== Farp1 – FERM, ARHGEF and pleckstrin domain-containing protein 1 in Mus musculus [F8VPU2] (entries 1 to 181 of 362) ==

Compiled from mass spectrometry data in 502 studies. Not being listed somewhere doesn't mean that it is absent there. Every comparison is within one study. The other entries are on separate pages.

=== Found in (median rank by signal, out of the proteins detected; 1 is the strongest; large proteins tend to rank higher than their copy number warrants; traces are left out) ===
* glomeruli | no. 530 of 9700 (1 study)
* mesangial cells | no. 330 of 3500 (1 study)
* podocytes | no. 430 of 5500 (2 studies, 350 to 510)
* kidney glomerulus | no. 640 of 8800 (1 study)
* embryo head | no. 600 of 7400 (1 study)
* cortical astrocytes | no. 660 of 6500 (1 study)
* thalamus | no. 800 of 8800 (1 study)
* mixed forebrain culture | no. 510 of 3300 (1 study)
* hippocampal neurons | no. 830 of 7300 (2 studies, 680 to 980)
* TtT/GF cells | no. 440 of 2000 (1 study)
* cortical neurons | no. 720 of 4900 (9 studies, middle half 510 to 960)
* suprachiasmatic nucleus | no. 410 of 1500 (1 study)
* reprogrammed hepatocytes | no. 670 of 3800 (1 study)
* lung fibroblasts | no. 970 of 7100 (1 study)
* primary neurons | no. 1100 of 9200 (1 study)
* hippocampal slice culture | no. 490 of 1800 (1 study)
* tenocytes | no. 920 of 6200 (1 study)
* cortico-hippocampal neurons | no. 720 of 3800 (1 study)
* cortical neurons (Mus musculus with West Nile virus) | no. 840 of 4800 (1 study)
* fibroblasts | no. 990 of 6400 (2 studies, 720 to 1300)
* spinal cord neural stem cells | no. 920 of 5400 (1 study)
* MH22a cells | no. 1000 of 6300 (1 study)
* MEF cells | no. 950 of 5100 (1 study)
* ML-1 cells | no. 1100 of 7000 (1 study)
* lymph node fibroblastic reticular cells | no. 720 of 2800 (1 study)
* LLC cells | no. 1000 of 5500 (1 study)
* iKras PDAC cells | no. 1000 of 5100 (1 study)
* prefrontal cortex | no. 1000 of 5600 (4 studies, 490 to 1400)
* medial prefrontal cortex | no. 680 of 2400 (1 study)
* frontal cortex | no. 1000 of 5400 (2 studies, 780 to 1300)
* GT1-7 cells | no. 930 of 4200 (1 study)
* B16-F10 cells | no. 1200 of 7400 (1 study)
* embryonic cerebral cortex | no. 1100 of 6200 (2 studies, 700 to 1600)
* embryonic fibroblasts | no. 1100 of 5300 (24 studies, middle half 910 to 1400)
* nucleus pulposus | no. 960 of 4300 (1 study)
* spinal cord stem cell cultures | no. 1000 of 4900 (1 study)
* forebrain | no. 1000 of 4700 (2 studies)
* pericytes | no. 1100 of 5000 (1 study)
* lung | no. 1200 of 5700 (18 studies, middle half 920 to 1700)
* hepatocytes | no. 1300 of 7100 (2 studies, 810 to 1800)
* skin fibroblasts | no. 1200 of 5400 (1 study)
* fetal liver HSPCs | no. 920 of 3300 (1 study)
* dentate gyrus | no. 1000 of 3800 (2 studies, 820 to 1200)
* cerebral cortex | no. 1100 of 4500 (15 studies, middle half 900 to 1400)
* lung tumor | no. 1200 of 5000 (2 studies, 1000 to 1300)
* pulmonary artery smooth muscle cells | no. 780 of 2200 (1 study)
* hippocampus | no. 1100 of 4300 (42 studies, middle half 920 to 1300)
* mini-oocytes | no. 1400 of 6000 (1 study)
* C2C12 cells | no. 1400 of 6100 (2 studies, 1200 to 1500)
* cerebellum | no. 1200 of 4500 (10 studies, middle half 970 to 1600)
* circle of Willis | no. 1100 of 4000 (1 study)
* astrocytes | no. 1500 of 6800 (2 studies, 780 to 2300)
* brain | no. 1200 of 4400 (43 studies, middle half 900 to 1500)
* cerebral microvessels | no. 900 of 2300 (1 study)
* brainstem | no. 1100 of 3300 (1 study)
* cardiac outflow tract | no. 1500 of 6200 (1 study)
* forebrain excitatory neurons | no. 1400 of 4700 (1 study)
* hypothalamus | no. 1400 of 5000 (8 studies, middle half 1200 to 1500)
* olfactory bulb | no. 1200 of 3600 (3 studies, 460 to 1300)
* large intestine | no. 1800 of 7300 (1 study)
* alveolar type 2 cells | no. 1300 of 3700 (1 study)
* calvarial osteoblasts | no. 1400 of 4800 (1 study)
* striatum | no. 1500 of 5400 (8 studies, middle half 1400 to 2000)
* skin | no. 1600 of 5500 (2 studies, 1400 to 1700)
* cortex | no. 1300 of 3400 (4 studies, 880 to 2000)
* abscess interface (Mus musculus with Staphylococcus aureus) | no. 1000 of 2200 (1 study)
* KP-1 cells | no. 1300 of 3600 (1 study)
* NIH-3T3 cells | no. 1500 of 4900 (7 studies, 330 to 2100)
* cortical thymic epithelial cells | no. 1200 of 2900 (1 study)
* colon epithelium (Mus musculus with Citrobacter rodentium) | no. 1800 of 6300 (1 study)
* somites | no. 2000 of 7500 (1 study)
* pancreatic islets | no. 1900 of 7200 (4 studies, 1800 to 3200)
* inhibitory forebrain neurons | no. 1400 of 3800 (1 study)
* RIL-175 cells | no. 1000 of 1900 (1 study)
* stomach | no. 2000 of 7700 (3 studies, 2000 to 2300)
* anterior presomitic mesoderm | no. 2000 of 7500 (1 study)
* kidney | no. 1700 of 5200 (23 studies, middle half 1300 to 2200)
* CLU177 cells | no. 1500 of 4100 (1 study)
* colon epithelial cells | no. 1800 of 5800 (4 studies, 1700 to 3100)
* hepatoma cells | no. 2200 of 8600 (1 study)
* cultured hippocampal neurons | no. 1600 of 4400 (1 study)
* brain endothelial cells | no. 1800 of 5500 (3 studies, 1600 to 2700)
* posterior presomitic mesoderm | no. 2100 of 7400 (1 study)
* full-grown oocytes | no. 1600 of 4200 (1 study)
* AML12 cells | no. 1600 of 4100 (3 studies, 820 to 2300)
* dorsal root ganglion | no. 2200 of 7900 (3 studies, 1900 to 3300)
* intestinal epithelial cells | no. 2200 of 7300 (1 study)
* glomerulus | no. 1600 of 4200 (5 studies, 810 to 2400)
* lymph node T cells | no. 2100 of 7000 (1 study)
* subcutaneous adipose tissue | no. 2400 of 8700 (1 study)
* forepaw | no. 1500 of 3500 (1 study)
* tail tendon | no. 1300 of 2300 (1 study)
* spinal cord | no. 1500 of 3400 (4 studies, 1200 to 2200)
* ovary | no. 2200 of 6900 (2 studies, 2100 to 2300)
* sciatic nerve | no. 2200 of 6700 (4 studies, 2000 to 2400)
* head | no. 2000 of 5800 (1 study)
* pancreas | no. 2200 of 7000 (3 studies, 1500 to 3500)
* mIMCD-3 cells | no. 1900 of 5100 (2 studies, 1800 to 2000)
* cortical GFP-negative cells | no. 1800 of 4700 (1 study)
* lung adenocarcinoma cells | no. 2000 of 5500 (1 study)
* liver sinusoidal endothelial cells | no. 2200 of 6500 (1 study)
* corpus callosum | no. 2000 of 5100 (2 studies, 1100 to 2800)
* ventral tegmental area | no. 1600 of 3200 (1 study)
* neocortex | no. 2000 of 5100 (1 study)
* intestinal crypts | no. 1700 of 3800 (2 studies, 600 to 2800)
* liver endothelial cells | no. 1800 of 4100 (1 study)
* type II pneumocytes | no. 1100 of 1600 (1 study)
* kidney medullary cells | no. 1800 of 4200 (1 study)
* cecum | no. 1800 of 4200 (1 study)
* visceral adipose tissue | no. 2600 of 8700 (1 study)
* colon (Mus musculus with Citrobacter rodentium) | no. 1900 of 4700 (1 study)
* B16 cells | no. 2100 of 5600 (1 study)
* colon | no. 1900 of 4400 (8 studies, middle half 1600 to 2500)
* submandibular gland | no. 1800 of 3900 (1 study)
* pancreatic cancer cells | no. 2400 of 7100 (1 study)
* lung tumor-derived cells | no. 1300 of 2000 (1 study)
* NCU10K cells | no. 1700 of 3600 (1 study)
* midbrain | no. 2100 of 5100 (1 study)
* motor cortex | no. 1300 of 2100 (1 study)
* brown adipose tissue | no. 2200 of 5400 (4 studies, 1100 to 3000)
* glomerular endothelial cells | no. 1900 of 4000 (1 study)
* Neuro-2a cells | no. 2500 of 7200 (2 studies, 2200 to 2900)
* C2C12 myotubes | no. 2200 of 5400 (2 studies, 2000 to 2400)
* kidney tubules | no. 2400 of 6100 (2 studies, 2300 to 2400)
* muscle | no. 1800 of 3500 (1 study)
* kidney (Mus musculus with Mouse kidney parvovirus) | no. 1400 of 2100 (1 study)
* sublingual gland | no. 1900 of 3900 (1 study)
* Th2 cells | no. 2700 of 7200 (2 studies, 1900 to 3500)
* neuroblastoma tumor | no. 2900 of 8200 (2 studies, 2800 to 2900)
* Paneth cells (Mus musculus with Salmonella enterica) | no. 2100 of 4600 (1 study)
* thoracic aorta | no. 2800 of 7900 (1 study)
* retina | no. 2200 of 4600 (8 studies, middle half 2100 to 2500)
* lens | no. 1800 of 3200 (1 study)
* distal colon | no. 2500 of 6000 (1 study)
* pancreatic epithelial cells | no. 2400 of 5400 (1 study)
* Paneth cells | no. 2200 of 4600 (1 study)
* intestinal organoids | no. 2400 of 5300 (2 studies, 2200 to 2600)
* liver | no. 2400 of 5300 (62 studies, middle half 2000 to 2600)
* cortical cultures | no. 2200 of 4200 (1 study)
* Th17 cells | no. 2600 of 6000 (1 study)
* proximal colon | no. 2600 of 5900 (1 study)
* intestine | no. 3000 of 7600 (3 studies, 2600 to 3400)
* cortical cultures (Mus musculus with Human alphaherpesvirus 1) | no. 2200 of 4100 (1 study)
* cardiomyocytes | no. 2000 of 3200 (2 studies, 300 to 3600)
* NSC-34 cells | no. 2800 of 6300 (1 study)
* paw skin | no. 2900 of 6900 (2 studies, 2700 to 3000)
* MIN6 cells | no. 2600 of 5600 (2 studies, 1900 to 3300)
* N9 microglia | no. 2800 of 6300 (1 study)
* hippocampal CA pyramidal cell layer | no. 2100 of 3800 (1 study)
* KPK cells | no. 2100 of 3700 (1 study)
* small intestine epithelium | no. 2500 of 4900 (1 study)
* granulosa cells | no. 2000 of 3200 (1 study)
* dentate gyrus granule cell layer | no. 2200 of 3700 (1 study)
* neural stem cells | no. 2900 of 6500 (2 studies, 2500 to 3300)
* back skin | no. 2200 of 3600 (1 study)
* ileum | no. 2900 of 6100 (1 study)
* neural retina | no. 3000 of 6200 (2 studies, 2800 to 3200)
* small intestine | no. 3000 of 6000 (2 studies, 2500 to 3400)
* Hepa 1-6 cells | no. 3400 of 7800 (1 study)
* skeletal muscle | no. 3400 of 7500 (2 studies, 2500 to 4300)
* adipose tissue | no. 3200 of 6500 (1 study)
* oocytes | no. 2400 of 3600 (3 studies, 1100 to 2800)
* embryo | no. 2900 of 5400 (2 studies, 2900 to 3000)
* nucleus accumbens | no. 2900 of 5400 (1 study)
* hippocampal graft (Homo sapiens with Mus musculus) | no. 3500 of 7600 (1 study)
* gonadal adipose tissue | no. 3300 of 6400 (1 study)
* cancer-associated fibroblasts | no. 3100 of 5500 (1 study)
* Pfa1 cells | no. 2700 of 4100 (1 study)
* primary myoblasts | no. 2700 of 4100 (1 study)
* soleus muscle | no. 3000 of 4800 (1 study)
* heart left ventricle | no. 3200 of 5100 (1 study)
* small cell lung cancer cells | no. 3400 of 5700 (1 study)
* diaphragm | no. 3500 of 6100 (1 study)
* CD8+ T cells | no. 4000 of 7700 (4 studies, 2500 to 4800)
* late 2-cell embryo | no. 3300 of 5200 (2 studies, 3200 to 3400)
* heart | no. 3100 of 4800 (7 studies, 2100 to 4200)
* embryonic stem cells | no. 3800 of 6800 (3 studies, 3500 to 4800)
* retinal progenitor cells | no. 3200 of 4700 (1 study)
* activated CD4+ T cells | no. 3300 of 4800 (1 study)
* LM3 cells | no. 3600 of 5800 (1 study)
* gastruloids | no. 3500 of 5500 (1 study)